Drosophila melanogaster EG:BACR42I17.2 (EG:BACR42I17.2 protein)

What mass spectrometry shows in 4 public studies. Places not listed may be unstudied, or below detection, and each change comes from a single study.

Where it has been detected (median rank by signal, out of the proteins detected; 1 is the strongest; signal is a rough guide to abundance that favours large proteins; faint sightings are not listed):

prepupa; no. 1400 of 6900 (1 study)
testis; no. 3400 of 5700 (1 study)

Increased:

salm knockdown vs wild type [indirect flight muscles of adult Drosophila melanogaster]: 2.1× (n=2)

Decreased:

P. entomophila infection (16 h) vs uninfected [dissected guts of adult male Drosophila melanogaster]: 1.6× (n=5)
P. entomophila infection (16 h) vs uninfected [dissected guts of adult female Drosophila melanogaster]: 2× (n=5)

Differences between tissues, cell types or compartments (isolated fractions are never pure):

jump muscle vs flight muscle [Drosophila melanogaster]: 2.6× higher (n=2)